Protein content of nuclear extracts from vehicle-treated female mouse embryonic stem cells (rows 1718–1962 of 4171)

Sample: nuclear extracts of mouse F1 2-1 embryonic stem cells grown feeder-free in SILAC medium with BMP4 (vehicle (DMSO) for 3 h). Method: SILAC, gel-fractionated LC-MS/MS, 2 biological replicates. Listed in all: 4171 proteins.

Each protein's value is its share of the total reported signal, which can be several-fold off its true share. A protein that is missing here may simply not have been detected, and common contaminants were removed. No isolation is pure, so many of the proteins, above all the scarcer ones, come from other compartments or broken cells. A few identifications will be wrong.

gene	description	share (ppm)	known_location
Cenpv	Centromere protein V	33	chromosome and centromere
Emd	Emerin	33	nucleus
Mcmbp	Mini-chromosome maintenance complex-binding protein	33	nucleus
Ubqln4	Ubiquilin-4	33	nucleus and cytoplasm
Pgm3	Phosphoacetylglucosamine mutase	33	
Larp4	La-related protein 4	33	cytoplasm and stress granule
Polr2j	DNA-directed RNA polymerase II subunit RPB11	33	nucleus
Usp34	Ubiquitin carboxyl-terminal hydrolase 34	33	
Asl	Argininosuccinate lyase	33	
Fam169a	Soluble lamin-associated protein of 75 kDa	33	nucleus
Pmpcb	Mitochondrial-processing peptidase subunit beta	33	mitochondrion
Trim25	E3 ubiquitin/ISG15 ligase TRIM25	32	cytoplasm and stress granule
Trappc6b	Trafficking protein particle complex subunit 6B	32	Golgi and endoplasmic reticulum
Cops7b	COP9 signalosome complex subunit 7b	32	cytoplasm and nucleus
Nfatc2ip	NFATC2-interacting protein	32	nucleus and cytoplasm
Tpm4	Tropomyosin alpha-4 chain	32	cytoplasm and cytoskeleton
Ptgr2	Prostaglandin reductase 2	32	cytoplasm
Ccdc124	Coiled-coil domain-containing protein 124	32	cytoplasm and cytoskeleton
Cdv3	Protein CDV3	32	cytoplasm
Dcaf1	DDB1- and CUL4-associated factor 1	32	cytoplasm and nucleus
Ppil1	Peptidyl-prolyl cis-trans isomerase-like 1	32	nucleus
Hibch	3-hydroxyisobutyryl-CoA hydrolase, mitochondrial	32	mitochondrion
Ints6	Integrator complex subunit 6	32	nucleus and chromosome
N4bp2	NEDD4-binding protein 2-like 2	32	
Ca2	Carbonic anhydrase 2	31	cytoplasm and cell membrane
Dnajb11	DnaJ homolog subfamily B member 11	31	endoplasmic reticulum
Vps4b	Vacuolar protein sorting-associated protein 4B	31	late endosome membrane
Aldh4a1	Delta-1-pyrroline-5-carboxylate dehydrogenase, mitochondrial	31	mitochondrion
Eml4	Echinoderm microtubule-associated protein-like 4	31	cytoplasm and cytoskeleton
Cdk13	Cyclin-dependent kinase 13	31	nucleus
Atg2a	Autophagy-related protein 2 homolog A	31	preautophagosomal structure membrane and lipid droplet
Gmeb2	Glucocorticoid modulatory element-binding protein 2	31	nucleus and cytoplasm
Lsg1	Large subunit GTPase 1 homolog	31	cytoplasm and endoplasmic reticulum
Ubqln2	Ubiquilin-2	31	cytoplasm and nucleus
Ppp1r14b	Protein phosphatase 1 regulatory subunit 14B	31	cytoplasm
Cstf1	Cleavage stimulation factor subunit 1	31	nucleus
Qki	KH domain-containing RNA-binding protein QKI	31	cytoplasm and nucleus
Ercc3	General transcription and DNA repair factor IIH helicase/translocase subunit XPB	31	nucleus
Mre11	Double-strand break repair protein MRE11	30	nucleus and chromosome
Luc7l2	Putative RNA-binding protein Luc7-like 2	30	nucleus and nucleoplasm
Pfdn4	Prefoldin subunit 4	30	
Lzic	Protein LZIC	30	
Enox1	Ecto-NOX disulfide-thiol exchanger 1	30	cell membrane and secreted
Phb1	Prohibitin 1	30	mitochondrion and nucleus
Prkci	Protein kinase C iota type	30	cytoplasm and membrane
Oxsr1	Serine/threonine-protein kinase OSR1	30	cytoplasm
Ube2o	(E3-independent) E2 ubiquitin-conjugating enzyme UBE2O	30	cytoplasm and nucleus
Glb1	Beta-galactosidase	30	lysosome
Gfus	GDP-L-fucose synthase	30	
Plk1	Serine/threonine-protein kinase PLK1	30	nucleus and chromosome
Ddx27	Probable ATP-dependent RNA helicase DDX27	30	nucleus and nucleolus
Atl2	Atlastin-2	30	endoplasmic reticulum
Otud6b	Deubiquitinase OTUD6B	30	
Trmt1l	tRNA (guanine(27)-N(2))-dimethyltransferase	30	nucleus and nucleolus
Rab2a	Ras-related protein Rab-2A	30	endoplasmic reticulum and melanosome
Rex1bd	Required for excision 1-B domain-containing protein	30	
Btaf1	B-TFIID TATA-box binding protein associated factor 1	30	
Lrrc40	Leucine-rich repeat-containing protein 40	30	
Utp18	U3 small nucleolar RNA-associated protein 18 homolog	30	nucleus and nucleolus
Kctd5	BTB/POZ domain-containing protein KCTD5	29	cytoplasm and cytosol
Ehd4	EH domain-containing protein 4	29	early endosome membrane and recycling endosome membrane
Spc25	Kinetochore protein Spc25	29	nucleus and chromosome
Ddx51	ATP-dependent RNA helicase DDX51	29	nucleus and nucleolus
Ppa2	Inorganic pyrophosphatase 2, mitochondrial	29	mitochondrion
Srsf9	Serine/arginine-rich splicing factor 9	29	nucleus
Gatad2a	Transcriptional repressor p66 alpha	29	nucleus and chromosome
Akr1b8	Aldose reductase-related protein 2	29	cytoplasm
Aurka	Aurora kinase A	29	cytoplasm and cytoskeleton
Pwp2	Periodic tryptophan protein 2 homolog	29	nucleus and nucleolus
Rybp	RING1 and YY1-binding protein	29	nucleus and cytoplasm
Polr2i	DNA-directed RNA polymerase II subunit RPB9	29	nucleus and nucleolus
Plpbp	Pyridoxal phosphate homeostasis protein	29	
Larp7	La-related protein 7	29	nucleus and nucleoplasm
Polr1d	DNA-directed RNA polymerases I and III subunit RPAC2	29	nucleus and nucleolus
Nop9	Nucleolar protein 9	29	
Me2	NAD-dependent malic enzyme, mitochondrial	28	mitochondrion
Safb2	Scaffold attachment factor B2	28	cytoplasm and nucleus
Nup54	Nuclear pore complex protein Nup54	28	nucleus and nuclear pore complex
Ap3b1	AP-3 complex subunit beta-1	28	cytoplasmic vesicle and clathrin-coated vesicle membrane
Rcl1	RNA 3'-terminal phosphate cyclase-like protein	28	nucleus and nucleolus
Asah1	Acid ceramidase	28	lysosome and secreted
Dlat	Dihydrolipoyllysine-residue acetyltransferase component of pyruvate dehydrogenase complex, mitochondrial	28	mitochondrion
Gltp	Glycolipid transfer protein	28	cytoplasm
Drg2	Developmentally-regulated GTP-binding protein 2	28	nucleus and cytoplasm
Pygb	Glycogen phosphorylase, brain form	28	
Znf462	Zinc finger protein 462	28	nucleus
Pc	Pyruvate carboxylase, mitochondrial	28	mitochondrion
Sec24a	Protein transport protein Sec24A	28	cytoplasmic vesicle and copii-coated vesicle membrane
Pitpnb	Phosphatidylinositol transfer protein beta isoform	28	Golgi and endoplasmic reticulum
Pepd	Xaa-Pro dipeptidase	28	
Pak4	Serine/threonine-protein kinase PAK 4	28	cytoplasm
Pafah1b2	Platelet-activating factor acetylhydrolase IB subunit alpha2	28	cytoplasm
Smarce1	SWI/SNF-related matrix-associated actin-dependent regulator of chromatin subfamily E member 1	28	nucleus
Spin1	Spindlin-1	28	nucleus and cytoplasm
Aga	N(4)-(beta-N-acetylglucosaminyl)-L-asparaginase	27	lysosome
Samhd1	Deoxynucleoside triphosphate triphosphohydrolase SAMHD1	27	nucleus and chromosome
Tppp3	Tubulin polymerization-promoting protein family member 3	27	cytoplasm and cytoskeleton
Nup58	Nucleoporin p58/p45	27	nucleus and nuclear pore complex
Gpx1	Glutathione peroxidase 1	27	cytoplasm and mitochondrion
Mdp1	Magnesium-dependent phosphatase 1	27	
Prps1l1	ribose-phosphate diphosphokinase	27	
Rnaseh2b	Ribonuclease H2 subunit B	27	nucleus
Washc1	WASH complex subunit 1	27	early endosome membrane and recycling endosome membrane
Trnt1	CCA tRNA nucleotidyltransferase 1, mitochondrial	27	mitochondrion and cytoplasm
Ankfy1	Rabankyrin-5	27	cytoplasm and endosome membrane
Pold2	DNA polymerase delta subunit 2	27	nucleus
Armc8	Armadillo repeat-containing protein 8	27	nucleus and cytoplasm
Sec23b	Protein transport protein Sec23B	27	cytoplasmic vesicle and copii-coated vesicle membrane
Flnc	Filamin-C	27	cytoplasm and membrane
Pip4k2c	Phosphatidylinositol 5-phosphate 4-kinase type-2 gamma	27	endoplasmic reticulum and cytoplasm
Mrps31	Small ribosomal subunit protein mS31	27	mitochondrion
Prrc2b	Protein PRRC2B	27	
Dpysl2	Dihydropyrimidinase-related protein 2	27	cytoplasm and cytosol
Hexa	Beta-hexosaminidase subunit alpha	27	lysosome
Washc4	WASH complex subunit 4	27	early endosome
Kif22	Kinesin-like protein KIF22	27	nucleus and cytoplasm
Zw10	Centromere/kinetochore protein zw10 homolog	27	cytoplasm and endoplasmic reticulum
Pea15	Astrocytic phosphoprotein PEA-15	27	cytoplasm
Arl3	ADP-ribosylation factor-like protein 3	26	Golgi and cytoplasm
Ctsa	Lysosomal protective protein	26	lysosome
Thyn1	Thymocyte nuclear protein 1	26	nucleus
Swi5	DNA repair protein SWI5 homolog	26	nucleus
Tubb3	Tubulin beta-3 chain	26	cytoplasm and cytoskeleton
Apeh	Acylamino-acid-releasing enzyme	26	cytoplasm
Chd2	Chromodomain-helicase-DNA-binding protein 2	26	nucleus
Topbp1	DNA topoisomerase 2-binding protein 1	26	nucleus and chromosome
Rabggta	Geranylgeranyl transferase type-2 subunit alpha	26	
Gss	Glutathione synthetase	26	
Phpt1	14 kDa phosphohistidine phosphatase	26	cytoplasm
Gpx7	Glutathione peroxidase 7	26	secreted
Sec24c	SEC24 homolog C, COPII coat complex component	26	
Glg1	Golgi apparatus protein 1	26	cell membrane and Golgi
Rrp1	Ribosomal RNA processing protein 1 homolog A	26	nucleus and nucleolus
Vta1	Vacuolar protein sorting-associated protein VTA1 homolog	26	cytoplasm and endosome membrane
Cdk4	Cyclin-dependent kinase 4	26	cytoplasm and nucleus
Nol10	Nucleolar protein 10	26	nucleus and nucleolus
Srp9	Signal recognition particle 9 kDa protein	26	cytoplasm
Arhgap1	Rho GTPase-activating protein 1	26	cytoplasm
Zbtb8os	Protein archease	26	
Ykt6	Synaptobrevin homolog YKT6	26	cytoplasm and cytosol
Rab5c	Ras-related protein Rab-5C	26	cell membrane and early endosome membrane
Fgd1	FYVE, RhoGEF and PH domain-containing protein 1	25	cytoplasm and cell projection
Pex19	Peroxisomal biogenesis factor 19	25	cytoplasm and peroxisome
Baz1b	Tyrosine-protein kinase BAZ1B	25	nucleus
Apobec2	C->U-editing enzyme APOBEC-2	25	
Knl1	Outer kinetochore KNL1 complex subunit KNL1	25	nucleus and chromosome
Capns1	Calpain small subunit 1	25	cytoplasm and cell membrane
Gprasp1	G-protein coupled receptor-associated sorting protein 1	25	cytoplasm
Unc45a	Protein unc-45 homolog A	25	cytoplasm and perinuclear region
Spryd4	SPRY domain-containing protein 4	25	
Cks2	Cyclin-dependent kinases regulatory subunit 2	25	
Cnot11	CCR4-NOT transcription complex subunit 11	25	cytoplasm and nucleus
Ybx3	Y-box-binding protein 3	25	cytoplasm and nucleus
Bsg	Basigin	25	cell membrane and photoreceptor inner segment
Nol8	Nucleolar protein 8	25	nucleus and nucleolus
Hint2	Adenosine 5'-monophosphoramidase HINT2	25	mitochondrion
Nup43	Nucleoporin Nup43	25	chromosome and centromere
Alg13	UDP-N-acetylglucosamine transferase subunit ALG13	25	endoplasmic reticulum
Calu	Calumenin	25	endoplasmic reticulum and Golgi
Ago2	Protein argonaute-2	25	cytoplasm and p-body
Imp3	U3 small nucleolar ribonucleoprotein protein IMP3	25	nucleus and nucleolus
Cpsf4	Cleavage and polyadenylation specificity factor subunit 4	25	nucleus
Pdcl3	Phosducin-like protein 3	25	cytoplasm and perinuclear region
Kmt2d	Histone-lysine N-methyltransferase 2D	25	nucleus
Jup	Junction plakoglobin	25	cell junction and adherens junction
Slc2a1	Solute carrier family 2, facilitated glucose transporter member 1	25	cell membrane and photoreceptor inner segment
Nqo1	NAD(P)H dehydrogenase [quinone] 1	25	cytoplasm and cytosol
Nfyb	Nuclear transcription factor Y subunit beta	25	nucleus
Sgta	Small glutamine-rich tetratricopeptide repeat-containing protein alpha	24	cytoplasm and nucleus
Coil	Coilin	24	nucleus and cajal body
Pafah1b3	Platelet-activating factor acetylhydrolase IB subunit alpha1	24	cytoplasm
Stag2	Cohesin subunit SA-2	24	nucleus and chromosome
Pgm1	Phosphoglucomutase-1	24	cytoplasm
Ddx24	ATP-dependent RNA helicase DDX24	24	cytoplasm and nucleus
Itpk1	Inositol-tetrakisphosphate 1-kinase	24	
Rbm27	RNA-binding protein 27	24	cytoplasm and nucleus
Nmt2	Glycylpeptide N-tetradecanoyltransferase 2	24	cytoplasm and membrane
Mrps2	Small ribosomal subunit protein uS2m	24	mitochondrion
Rpia	Ribose-5-phosphate isomerase	24	
Med21	Mediator of RNA polymerase II transcription subunit 21	24	nucleus
Tm9sf2	Transmembrane 9 superfamily member 2	24	endosome membrane and Golgi
Bacc1	BPTF-associated chromatin complex component 1	24	nucleus
Tmed10	Transmembrane emp24 domain-containing protein 10	24	endoplasmic reticulum and Golgi
Tor1aip2	Torsin-1A-interacting protein 2, isoform IFRG15	23	
Nqo2	Ribosyldihydronicotinamide dehydrogenase [quinone]	23	cytoplasm
Srprb	Signal recognition particle receptor subunit beta	23	endoplasmic reticulum
Lgals1	Galectin-1	23	secreted and extracellular space
Atp5f1c	ATP synthase F(1) complex subunit gamma, mitochondrial	23	mitochondrion
Zfp57	Zinc finger protein 57	23	nucleus
Cwc27	Spliceosome-associated protein CWC27 homolog	23	nucleus
Sdhaf2	Succinate dehydrogenase assembly factor 2, mitochondrial	23	mitochondrion
Dhx16	Pre-mRNA-splicing factor ATP-dependent RNA helicase DHX16	23	
Swap70	Switch-associated protein 70	23	cytoplasm and cell membrane
Chd7	Chromodomain-helicase-DNA-binding protein 7	23	nucleus
Txndc9	Thioredoxin domain-containing protein 9	23	cytoplasm and nucleus
Mta3	Metastasis-associated protein MTA3	23	nucleus and cytoplasm
Ifitm2	Interferon-induced transmembrane protein 2	23	cell membrane and lysosome
Abhd11	sn-1-specific diacylglycerol lipase ABHD11	23	mitochondrion
Csrp1	Cysteine and glycine-rich protein 1	23	nucleus
Exosc8	Exosome complex component RRP43	23	cytoplasm and nucleus
Sumf2	Inactive C-alpha-formylglycine-generating enzyme 2	23	endoplasmic reticulum
Zwint	Outer kinetochore KNL1 complex subunit ZWINT	23	nucleus and chromosome
Selenof	Selenoprotein F	23	endoplasmic reticulum
Skic2	Superkiller complex protein 2	23	nucleus and cytoplasm
Gatd1	Glutamine amidotransferase-like class 1 domain-containing protein 1	23	secreted and early endosome
Fbxo30	F-box only protein 30	23	
Bccip	BRCA2 and CDKN1A-interacting protein	23	nucleus and cytoplasm
Gmppb	Mannose-1-phosphate guanylyltransferase catalytic subunit beta	23	cytoplasm
Htatsf1	17S U2 SnRNP complex component HTATSF1	23	nucleus and chromosome
Cox5a	Cytochrome c oxidase subunit 5A, mitochondrial	23	mitochondrion
Wdr89	WD repeat-containing protein 89	23	
Herc1	HECT-type E3 ubiquitin transferase	23	
Skic3	Superkiller complex protein 3	23	cytoplasm and nucleus
Gabarapl2	Gamma-aminobutyric acid receptor-associated protein-like 2	23	cytoplasmic vesicle and autophagosome
Slx9	Ribosome biogenesis protein SLX9 homolog	23	nucleus and nucleolus
Scml2	Scm polycomb group protein like 2	23	
Cfdp1	Craniofacial development protein 1	23	chromosome and centromere
Ubqln1	Ubiquilin-1	23	nucleus and cytoplasm
Psmg4	Proteasome assembly chaperone 4	23	
Iah1	Isoamyl acetate-hydrolyzing esterase 1 homolog	23	
Bola2	BolA-like protein 2	22	cytoplasm and nucleus
Hspa2	Heat shock-related 70 kDa protein 2	22	cytoplasm and cytoskeleton
Gprasp2	G-protein coupled receptor-associated sorting protein 2	22	
Ada	Adenosine deaminase	22	cell membrane and cell junction
Cwc15	Spliceosome-associated protein CWC15 homolog	22	nucleus
Crk	Adapter molecule crk	22	cytoplasm and cell membrane
Fxyd6	FXYD domain-containing ion transport regulator 6	22	cell membrane
Dlgap5	Disks large-associated protein 5	22	nucleus and cytoplasm
Trip13	Pachytene checkpoint protein 2 homolog	22	
Ppat	Amidophosphoribosyltransferase	22	
Agrn	Agrin	22	synapse and cell membrane
Dnajc9	DnaJ homolog subfamily C member 9	22	nucleus and cytoplasm
Actr1a	Alpha-centractin	22	cytoplasm and cytoskeleton
Cnpy4	Protein canopy homolog 4	22	secreted
Rprd1b	Regulation of nuclear pre-mRNA domain-containing protein 1B	22	nucleus
Mecp2	Methyl-CpG-binding protein 2	22	nucleus
Nup153	Nuclear pore complex protein Nup153	22	nucleus and nuclear pore complex
Pgpep1	Pyroglutamyl-peptidase 1	22	cytoplasm
Hmgcl	Hydroxymethylglutaryl-CoA lyase, mitochondrial	22	mitochondrion and peroxisome
Ufc1	Ubiquitin-fold modifier-conjugating enzyme 1	22	
Mrpl4	Large ribosomal subunit protein uL4m	22	mitochondrion
Usp4	Ubiquitin carboxyl-terminal hydrolase 4	22	cytoplasm and nucleus
Tmod3	Tropomodulin-3	22	cytoplasm and cytoskeleton
Mapk14	Mitogen-activated protein kinase 14	22	cytoplasm and nucleus
Tkfc	Triokinase/FMN cyclase	22	